GEO11065p1 (Dmel\CG34301) in Drosophila melanogaster

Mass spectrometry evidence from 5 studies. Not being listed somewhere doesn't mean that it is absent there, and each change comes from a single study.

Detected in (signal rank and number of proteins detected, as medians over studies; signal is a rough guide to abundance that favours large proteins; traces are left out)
• prepupa: #1000 of 6900 (1 study)
• midgut: #600 of 1900 (2 studies, 490 to 710)
• larva: #1800 of 5100 (2 studies, 470 to 3100)

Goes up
• heterozygous dilp1 mutation vs mtDNA mutator alone, in whole third instar Drosophila melanogaster larvae: 1.7-fold (n=4)
• heterozygous tim14 mutation vs mtDNA mutator alone, in whole third instar Drosophila melanogaster larvae: 1.7-fold (n=4)
• +2 h RPF vs 0 h RPF, in midguts of w1118 Drosophila melanogaster animals: 3.9-fold (n=4)

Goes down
• P. entomophila infection (16 h) vs uninfected, in dissected guts of adult female Drosophila melanogaster: 1.7-fold (n=5)
• POLγ exonuclease-deficient mtDNA mutator vs tamas wild-type control, in whole third instar Drosophila melanogaster larvae: 1.7-fold (n=4)